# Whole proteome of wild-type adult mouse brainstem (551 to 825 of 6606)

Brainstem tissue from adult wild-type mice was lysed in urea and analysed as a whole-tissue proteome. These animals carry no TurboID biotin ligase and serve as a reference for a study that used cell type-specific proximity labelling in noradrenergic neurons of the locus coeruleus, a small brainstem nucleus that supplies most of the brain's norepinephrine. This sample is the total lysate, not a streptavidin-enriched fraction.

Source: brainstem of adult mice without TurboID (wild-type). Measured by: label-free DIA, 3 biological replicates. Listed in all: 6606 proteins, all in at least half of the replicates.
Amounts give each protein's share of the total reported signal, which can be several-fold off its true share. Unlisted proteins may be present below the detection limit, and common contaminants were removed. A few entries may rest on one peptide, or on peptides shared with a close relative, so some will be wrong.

551. Fbxo2 (F-box only protein 2): 0.024%
552. Acan (Aggrecan core protein): 0.024%
553. Pcyox1 (Prenylcysteine oxidase 1): 0.024%
554. Hint3 (Adenosine 5'-monophosphoramidase HINT3): 0.024%
555. Tpm3 (Tropomyosin alpha-3 chain): 0.024%
556. Impa1 (Inositol monophosphatase 1): 0.024%
557. Gpr37l1 (G-protein coupled receptor 37-like 1): 0.024%
558. Mtch2 (Mitochondrial carrier homolog 2): 0.024%
559. Psma1 (Proteasome subunit alpha type-1): 0.024%
560. Hnrnph2 (Heterogeneous nuclear ribonucleoprotein H2): 0.024%
561. Asrgl1 (Isoaspartyl peptidase/L-asparaginase): 0.024%
562. Spx (Spexin): 0.024%
563. Kcna1 (Potassium voltage-gated channel subfamily A member 1): 0.024%
564. Fxyd6 (FXYD domain-containing ion transport regulator 6): 0.024%
565. Tf (Serotransferrin): 0.024%
566. Dpf3 (Zinc finger protein DPF3): 0.024%
567. H2bc26/H2bu2 (Histone H2B type 3-B): 0.023%
568. Mapre2 (Microtubule-associated protein RP/EB family member 2): 0.023%
569. Napa (Alpha-soluble NSF attachment protein): 0.023%
570. Hacd3 (Very-long-chain (3R)-3-hydroxyacyl-CoA dehydratase 3): 0.023%
571. Cct8 (T-complex protein 1 subunit theta): 0.023%
572. Acly (ATP-citrate synthase): 0.023%
573. Cadm4 (Cell adhesion molecule 4): 0.023%
574. Rap1a (Ras-related protein Rap-1A): 0.023%
575. Naxe (NAD(P)H-hydrate epimerase): 0.023%
576. Tpp1 (Tripeptidyl-peptidase 1): 0.023%
577. Eif4h (Eukaryotic translation initiation factor 4H): 0.023%
578. Actr1b (Beta-centractin): 0.023%
579. Ndufb6 (NADH dehydrogenase [ubiquinone] 1 beta subcomplex subunit 6): 0.023%
580. Cryab (Alpha-crystallin B chain): 0.023%
581. Stmn3 (Stathmin-3): 0.023%
582. Usp14 (Ubiquitin carboxyl-terminal hydrolase 14): 0.023%
583. Gsta4 (Glutathione S-transferase A4): 0.023%
584. Map1lc3a (Microtubule-associated protein 1 light chain 3 alpha): 0.023%
585. Pls3 (Plastin-3): 0.023%
586. Ppp1r21 (Protein phosphatase 1 regulatory subunit 21): 0.022%
587. Clic4 (Chloride intracellular channel protein 4): 0.022%
588. Srfbp1 (Serum response factor-binding protein 1): 0.022%
589. Camk2a (Calcium/calmodulin-dependent protein kinase type II subunit alpha): 0.022%
590. Rps3a (Small ribosomal subunit protein eS1): 0.022%
591. Apoo (MICOS complex subunit Mic26): 0.022%
592. Dnm1l (Dynamin-1-like protein): 0.022%
593. Reep5 (Receptor expression-enhancing protein 5): 0.022%
594. Psma5 (Proteasome subunit alpha type-5): 0.022%
595. Akr1a1 (Aldo-keto reductase family 1 member A1): 0.022%
596. Npepps (Puromycin-sensitive aminopeptidase): 0.022%
597. Mobp (Myelin-associated oligodendrocyte basic protein): 0.022%
598. Memo1 (Protein MEMO1): 0.022%
599. Rpl12 (Large ribosomal subunit protein uL11): 0.022%
600. Plec (Plectin): 0.022%
601. Akr7a2 (Aflatoxin B1 aldehyde reductase member 2): 0.022%
602. Psma6 (Proteasome subunit alpha type-6): 0.022%
603. Cmpk1 (UMP-CMP kinase): 0.022%
604. Sumo2 (Small ubiquitin-related modifier 2): 0.022%
605. Rpl27a (Large ribosomal subunit protein uL15): 0.022%
606. Mlf2 (Myeloid leukemia factor 2): 0.022%
607. Serpinb1a (Leukocyte elastase inhibitor A): 0.022%
608. Ube2d3 (Ubiquitin-conjugating enzyme E2 D3): 0.022%
609. Rdx (Radixin): 0.022%
610. Palm (Paralemmin-1): 0.021%
611. Scamp5 (Secretory carrier-associated membrane protein 5): 0.021%
612. Slc17a6 (Vesicular glutamate transporter 2): 0.021%
613. Lasp1 (LIM and SH3 domain protein 1): 0.021%
614. Rab35 (Ras-related protein Rab-35): 0.021%
615. Psmb5 (Proteasome subunit beta type-5): 0.021%
616. Endod1 (Endonuclease domain-containing 1 protein): 0.021%
617. Mtpn (Myotrophin): 0.021%
618. Rph3a (Rabphilin-3A): 0.021%
619. Psma3 (Proteasome subunit alpha type-3): 0.021%
620. Ppfia2 (Liprin-alpha-2): 0.021%
621. H2az1/H2az2 (Histone H2A.Z): 0.021%
622. Nono (Non-POU domain-containing octamer-binding protein): 0.021%
623. Rps16 (Small ribosomal subunit protein uS9): 0.021%
624. Yme1l1 (ATP-dependent zinc metalloprotease YME1L1): 0.021%
625. Rab1b (Ras-related protein Rab-1B): 0.021%
626. Ank2 (Ankyrin-2): 0.021%
627. Rcn2 (Reticulocalbin-2): 0.021%
628. Cit (Citron Rho-interacting kinase): 0.021%
629. Kcna2 (Potassium voltage-gated channel subfamily A member 2): 0.021%
630. Fkbp2 (Peptidyl-prolyl cis-trans isomerase FKBP2): 0.021%
631. Cst3 (Cystatin-C): 0.021%
632. Arpc2 (Actin-related protein 2/3 complex subunit 2): 0.021%
633. Mapk1 (Mitogen-activated protein kinase 1): 0.021%
634. Glrx (Glutaredoxin-1): 0.021%
635. Adh5 (Alcohol dehydrogenase class-3): 0.021%
636. Stat1 (Signal transducer and activator of transcription 1): 0.021%
637. Cnbp (CCHC-type zinc finger nucleic acid binding protein): 0.021%
638. Septin4 (Septin-4): 0.021%
639. Ap2a2 (AP-2 complex subunit alpha-2): 0.02%
640. Eif5b (Eukaryotic translation initiation factor 5B): 0.02%
641. Capn2 (Calpain-2 catalytic subunit): 0.02%
642. Ttyh1 (Protein tweety homolog 1): 0.02%
643. Pafah1b1 (Platelet-activating factor acetylhydrolase IB subunit beta): 0.02%
644. Cat (Catalase): 0.02%
645. Nr3c2 (Mineralocorticoid receptor): 0.02%
646. Prxl2a (Peroxiredoxin-like 2A): 0.02%
647. Fkbp4 (Peptidyl-prolyl cis-trans isomerase FKBP4): 0.02%
648. mt-Co3 (Cytochrome c oxidase subunit 3): 0.02%
649. Aldh9a1 (4-trimethylaminobutyraldehyde dehydrogenase): 0.02%
650. Xpo7 (Exportin-7): 0.02%
651. Ndufaf2 (NADH dehydrogenase [ubiquinone] 1 alpha subcomplex assembly factor 2): 0.02%
652. Rps10 (Small ribosomal subunit protein eS10): 0.02%
653. Mtatp8 (ATP synthase F(0) complex subunit 8): 0.02%
654. Ly6h (Lymphocyte antigen 6H): 0.02%
655. Akr1b1 (Aldo-keto reductase family 1 member B1): 0.02%
656. Chchd3 (MICOS complex subunit Mic19): 0.02%
657. Bambi (BMP and activin membrane-bound inhibitor homolog): 0.02%
658. Ctsb (Cathepsin B): 0.02%
659. Cadm2 (Cell adhesion molecule 2): 0.02%
660. H3-3a/H3-5 (Histone H3.3): 0.019%
661. Sh3glb2 (Endophilin-B2): 0.019%
662. Calb1 (Calbindin): 0.019%
663. Prkar2a (cAMP-dependent protein kinase type II-alpha regulatory subunit): 0.019%
664. Atxn10 (Ataxin-10): 0.019%
665. Acsbg1 (Long-chain-fatty-acid--CoA ligase ACSBG1): 0.019%
666. Hepacam (Hepatic and glial cell adhesion molecule): 0.019%
667. Cntnap1 (Contactin-associated protein 1): 0.019%
668. Rps19 (Small ribosomal subunit protein eS19): 0.019%
669. S100a1 (Protein S100-A1): 0.019%
670. Xbp1 (X-box-binding protein 1): 0.019%
671. Epb41l2 (Band 4.1-like protein 2): 0.019%
672. Ptma (Prothymosin alpha): 0.019%
673. Rufy3 (Protein RUFY3): 0.019%
674. Synj1 (Synaptojanin-1): 0.019%
675. Tmem132d (Transmembrane protein 132D): 0.019%
676. Aldh7a1 (Alpha-aminoadipic semialdehyde dehydrogenase): 0.019%
677. Pip4k2a (Phosphatidylinositol 5-phosphate 4-kinase type-2 alpha): 0.019%
678. Tcp1 (T-complex protein 1 subunit alpha): 0.019%
679. Pcbp3 (Poly(rC)-binding protein 3): 0.019%
680. Med20 (Mediator of RNA polymerase II transcription subunit 20): 0.019%
681. Map2k1 (Dual specificity mitogen-activated protein kinase kinase 1): 0.019%
682. Psma7 (Proteasome subunit alpha type-7): 0.019%
683. Spr (Sepiapterin reductase): 0.019%
684. Ndufa2 (NADH dehydrogenase [ubiquinone] 1 alpha subcomplex subunit 2): 0.019%
685. Col1a1 (Collagen alpha-1(I) chain): 0.019%
686. Dst (Dystonin): 0.018%
687. Myl6 (Myosin light polypeptide 6): 0.018%
688. Fxyd1 (Phospholemman): 0.018%
689. Gnas: 0.018%
690. Ahcyl2 (Putative adenosylhomocysteinase 3): 0.018%
691. Acyp2 (Acylphosphatase-2): 0.018%
692. Rab18 (Ras-related protein Rab-18): 0.018%
693. Clptm1 (Putative lipid scramblase CLPTM1): 0.018%
694. Ank1 (Ankyrin-1): 0.018%
695. Psmd9 (26S proteasome non-ATPase regulatory subunit 9): 0.018%
696. Cct5 (T-complex protein 1 subunit epsilon): 0.018%
697. Pdcd6 (Programmed cell death protein 6): 0.018%
698. Atp6v1d (V-type proton ATPase subunit D): 0.018%
699. Sec31a (Protein transport protein Sec31A): 0.018%
700. Apoe (Apolipoprotein E): 0.018%
701. Hnrnpl (Heterogeneous nuclear ribonucleoprotein L): 0.018%
702. Pcyt1b (Choline-phosphate cytidylyltransferase B): 0.018%
703. Cd9 (CD9 antigen): 0.018%
704. Cct6a (T-complex protein 1 subunit zeta): 0.018%
705. Rpl11 (Large ribosomal subunit protein uL5): 0.018%
706. Gdap1 (Ganglioside-induced differentiation-associated protein 1): 0.018%
707. Ndufb4 (NADH dehydrogenase [ubiquinone] 1 beta subcomplex subunit 4): 0.018%
708. Prkacb (cAMP-dependent protein kinase catalytic subunit beta): 0.018%
709. Actr3 (Actin-related protein 3): 0.018%
710. Tmem65 (Transmembrane protein 65): 0.018%
711. Grsf1 (G-rich sequence factor 1): 0.018%
712. Pgrmc1 (Membrane-associated progesterone receptor component 1): 0.018%
713. Elob (Elongin-B): 0.018%
714. Smtn (Smoothelin): 0.018%
715. Actbl2 (Beta-actin-like protein 2): 0.017%
716. Pea15 (Astrocytic phosphoprotein PEA-15): 0.017%
717. Gjb6 (Gap junction beta-6 protein): 0.017%
718. Dync1li1 (Cytoplasmic dynein 1 light intermediate chain 1): 0.017%
719. Dnajc7 (DnaJ homolog subfamily C member 7): 0.017%
720. Dusp3 (Dual specificity protein phosphatase 3): 0.017%
721. Cd47 (Leukocyte surface antigen CD47): 0.017%
722. Cul4b (Cullin-4B): 0.017%
723. Lmna (Prelamin-A/C): 0.017%
724. Arl8a (ADP-ribosylation factor-like protein 8A): 0.017%
725. Mppe1 (Metallophosphoesterase 1): 0.017%
726. Rab33b (Ras-related protein Rab-33B): 0.017%
727. Dbn1 (Drebrin): 0.017%
728. Hnrnpu (Heterogeneous nuclear ribonucleoprotein U): 0.017%
729. Tomm70 (Mitochondrial import receptor subunit TOM70): 0.017%
730. Mpc1 (Mitochondrial pyruvate carrier 1): 0.017%
731. Ahcy (Adenosylhomocysteinase): 0.017%
732. Gabarapl2 (Gamma-aminobutyric acid receptor-associated protein-like 2): 0.017%
733. Gdap1l1 (Ganglioside-induced differentiation-associated protein 1-like 1): 0.017%
734. Idh1 (Isocitrate dehydrogenase [NADP] cytoplasmic): 0.017%
735. Gad2 (Glutamate decarboxylase 2): 0.017%
736. Aspa (Aspartoacylase): 0.017%
737. Slc12a2 (Solute carrier family 12 member 2): 0.017%
738. Mtcl3 (Microtubule cross-linking factor 3): 0.017%
739. Ttc7b (Tetratricopeptide repeat protein 7B): 0.017%
740. Ppib (Peptidyl-prolyl cis-trans isomerase B): 0.017%
741. Psma4 (Proteasome subunit alpha type-4): 0.017%
742. Prl2c2 (Prolactin-2C2): 0.017%
743. Rplp0 (Large ribosomal subunit protein uL10): 0.017%
744. Ncl (Nucleolin): 0.017%
745. Actr2 (Actin-related protein 2): 0.017%
746. Cyb5r3 (NADH-cytochrome b5 reductase 3): 0.017%
747. Arpc4 (Actin-related protein 2/3 complex subunit 4): 0.016%
748. Gphn (Gephyrin): 0.016%
749. Ddx5 (Probable ATP-dependent RNA helicase DDX5): 0.016%
750. Nrxn3: 0.016%
751. Zcchc4 (rRNA N(6)-adenosine-methyltransferase ZCCHC4): 0.016%
752. Gria2 (Glutamate receptor 2): 0.016%
753. Letm1 (Mitochondrial proton/calcium exchanger protein): 0.016%
754. Ptpa (Serine/threonine-protein phosphatase 2A activator): 0.016%
755. Epdr1 (Mammalian ependymin-related protein 1): 0.016%
756. Lap3 (Cytosol aminopeptidase): 0.016%
757. Kif21a (Kinesin-like protein KIF21A): 0.016%
758. Mpst (3-mercaptopyruvate sulfurtransferase): 0.016%
759. Ppid (Peptidyl-prolyl cis-trans isomerase D): 0.016%
760. Ostc (Oligosaccharyltransferase complex subunit OSTC): 0.016%
761. Eif4a3 (Eukaryotic initiation factor 4A-III): 0.016%
762. Cnrip1 (CB1 cannabinoid receptor-interacting protein 1): 0.016%
763. Tollip (Toll-interacting protein): 0.016%
764. Coro1c (Coronin-1C): 0.016%
765. Adss1 (Adenylosuccinate synthetase isozyme 1): 0.016%
766. Ndrg4 (Protein NDRG4): 0.016%
767. Aldh1l1 (Cytosolic 10-formyltetrahydrofolate dehydrogenase): 0.016%
768. Gstm4 (Glutathione S-transferase Mu 4): 0.016%
769. Cmtm5 (CKLF-like MARVEL transmembrane domain-containing protein 5): 0.016%
770. Supt6h (Transcription elongation factor SPT6): 0.016%
771. P4hb (Protein disulfide-isomerase): 0.016%
772. Negr1 (Neuronal growth regulator 1): 0.016%
773. Camkk1 (Calcium/calmodulin-dependent protein kinase kinase 1): 0.016%
774. Picalm (Phosphatidylinositol-binding clathrin assembly protein): 0.016%
775. Smad2 (Mothers against decapentaplegic homolog 2): 0.016%
776. Ndrg3 (Protein NDRG3): 0.016%
777. Glod4 (Glyoxalase domain-containing protein 4): 0.016%
778. Rpl4 (Large ribosomal subunit protein uL4): 0.016%
779. Ppp1r15a (Protein phosphatase 1 regulatory subunit 15A): 0.016%
780. Pak1 (Serine/threonine-protein kinase PAK 1): 0.016%
781. Lin7a (Protein lin-7 homolog A): 0.015%
782. Purg (Purine-rich element-binding protein gamma): 0.015%
783. Agpat4 (1-acyl-sn-glycerol-3-phosphate acyltransferase delta): 0.015%
784. Rps15a (Small ribosomal subunit protein uS8): 0.015%
785. Dynlrb1 (Dynein light chain roadblock-type 1): 0.015%
786. H1-4 (Histone H1.4): 0.015%
787. Sar1a (Small COPII coat GTPase SAR1A): 0.015%
788. Myo1d (Unconventional myosin-Id): 0.015%
789. Rpl23a (Large ribosomal subunit protein uL23): 0.015%
790. Cacna2d1 (Voltage-dependent calcium channel subunit alpha-2/delta-1): 0.015%
791. Ahsa1 (Activator of 90 kDa heat shock protein ATPase homolog 1): 0.015%
792. Cndp2 (Cytosolic non-specific dipeptidase): 0.015%
793. Ola1 (Obg-like ATPase 1): 0.015%
794. Mpz (Myelin protein P0): 0.015%
795. Kif5b (Kinesin-1 heavy chain): 0.015%
796. Septin9 (Septin-9): 0.015%
797. Slc44a1 (Choline transporter-like protein 1): 0.015%
798. Samm50 (Sorting and assembly machinery component 50 homolog): 0.015%
799. Tom1l2 (TOM1-like protein 2): 0.015%
800. Nsfl1c (NSFL1 cofactor p47): 0.015%
801. Pdxp (Chronophin): 0.015%
802. Adam22 (Disintegrin and metalloproteinase domain-containing protein 22): 0.015%
803. Atp6v1f (V-type proton ATPase subunit F): 0.015%
804. Prkcb (Protein kinase C beta type): 0.015%
805. Cdc42ep5 (Cdc42 effector protein 5): 0.015%
806. Dpp6 (A-type potassium channel modulatory protein DPP6): 0.015%
807. Anxa7 (Annexin A7): 0.015%
808. Acp6 (Lysophosphatidic acid phosphatase type 6): 0.015%
809. Oxr1 (Oxidation resistance protein 1): 0.015%
810. Hnrnpul2 (Heterogeneous nuclear ribonucleoprotein U-like protein 2): 0.015%
811. Fmnl2 (Formin-like protein 2): 0.015%
812. Gas2 (Growth arrest-specific protein 2): 0.015%
813. Ddx50 (ATP-dependent RNA helicase DDX50): 0.015%
814. Myo5a (Unconventional myosin-Va): 0.015%
815. Scamp1 (Secretory carrier-associated membrane protein 1): 0.015%
816. Psmb6 (Proteasome subunit beta type-6): 0.015%
817. Crym (Ketimine reductase mu-crystallin): 0.015%
818. Bcs1l (Mitochondrial chaperone BCS1): 0.015%
819. Lynx1 (Ly-6/neurotoxin-like protein 1): 0.014%
820. Cab39 (Calcium-binding protein 39): 0.014%
821. Gad1 (Glutamate decarboxylase 1): 0.014%
822. Ndufa7 (NADH dehydrogenase [ubiquinone] 1 alpha subcomplex subunit 7): 0.014%
823. Kif1a (Kinesin-like protein KIF1A): 0.014%
824. Baiap2 (BAR/IMD domain-containing adapter protein 2): 0.014%
825. Trim2 (Tripartite motif-containing protein 2): 0.014%